## bicd-1 – Protein bicaudal D homolog, Caenorhabditis elegans

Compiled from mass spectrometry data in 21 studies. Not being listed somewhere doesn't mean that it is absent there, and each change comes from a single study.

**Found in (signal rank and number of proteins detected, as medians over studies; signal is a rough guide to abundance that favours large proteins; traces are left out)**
  young adult | no. 660 of 5200 (2 studies, 460 to 870)
  adult worm | no. 550 of 2100 (1 study)
  L4 larva | no. 1100 of 6000 (1 study)
  dauer larva | no. 880 of 3100 (1 study)
  whole animal | no. 1300 of 5000 (3 studies, 1000 to 1300)
  larva | no. 1200 of 3300 (1 study)
  whole organism | no. 1300 of 3800 (7 studies, 260 to 1600)
  whole body | no. 2200 of 5200 (6 studies, 1600 to 3000)

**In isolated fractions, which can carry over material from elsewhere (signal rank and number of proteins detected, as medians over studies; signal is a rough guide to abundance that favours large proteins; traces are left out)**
  whole-animal lysate, soluble fraction | no. 520 of 4000 (1 study)
  L4 larva, mitochondria | no. 1700 of 5900 (1 study)

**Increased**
  added Hsp16.2 vs no added chaperone, in insoluble fraction of lysate from non-synchronized hsp-17 deletion Caenorhabditis elegans heated at 37 °C: 22-fold (n=4)

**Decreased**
  mobility class C vs mobility class A, in single whole aged Caenorhabditis elegans worms: 2.4-fold (n=10)
  mobility class C vs mobility class B, in single whole aged Caenorhabditis elegans worms: 1.7-fold (n=10)
  200 µg/mL silica nanoparticles vs water mock control, in whole 4-day-old adult Caenorhabditis elegans EG1285 unc-47p::GFP GABAergic reporter worms: 1.5-fold (n=6)

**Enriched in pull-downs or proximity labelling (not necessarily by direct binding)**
  Sip1 pull-down vs pre-immune serum control, at 37 °C, in antiserum co-immunoprecipitations from lysate of mixed-stage Caenorhabditis elegans worms: 3.2-fold (n=3)
  Hsp16.2 pull-down vs pre-immune serum control, at 37 °C, in antiserum co-immunoprecipitations from lysate of mixed-stage Caenorhabditis elegans worms: 4.3-fold (n=3)

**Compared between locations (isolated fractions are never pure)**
  gonad vs intestine, tissue pooled from five worms, in Caenorhabditis elegans: quantified only in intestine, 5 worms (n=4)